**bscE Uncharacterized protein, Bordetella pertussis [Q79GP4]**

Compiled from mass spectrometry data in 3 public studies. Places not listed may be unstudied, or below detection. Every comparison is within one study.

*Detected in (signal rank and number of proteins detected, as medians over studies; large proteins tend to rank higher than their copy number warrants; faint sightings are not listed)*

cultured cells — #950 of 1500 (3 studies, 420 to 1000)

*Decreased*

Bordetella pertussis Tohama I bacterial cells grown in Stainer-Scholte medium | JN1 rplN 5'-UTR mutant vs wild type | 26× (n=3)
Bordetella pertussis Tohama I cells grown in Stainer-Scholte medium | 50 mM MgSO4 modulating conditions vs non-modulating conditions, in wild type | 6.7× (n=5)